Oryza sativa Os06g0128200, LIMR family protein Os06g0128200 [Q658I5]

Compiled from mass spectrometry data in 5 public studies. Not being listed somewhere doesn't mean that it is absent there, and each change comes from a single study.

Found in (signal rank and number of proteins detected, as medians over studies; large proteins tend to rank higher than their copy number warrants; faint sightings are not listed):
* leaf	rank 4000 of 6800 (4 studies, 2000 to 4800)

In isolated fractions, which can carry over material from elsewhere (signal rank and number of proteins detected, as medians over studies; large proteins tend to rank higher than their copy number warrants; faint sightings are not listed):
* shoot, extracellular vesicles	rank 670 of 3900 (1 study)
* shoot, extracellular vesicles (Oryza sativa with Rhizoctonia solani)	rank 900 of 3300 (1 study)

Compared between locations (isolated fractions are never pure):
* seed vs leaf, in Oryza sativa: 1.6× lower (n=3)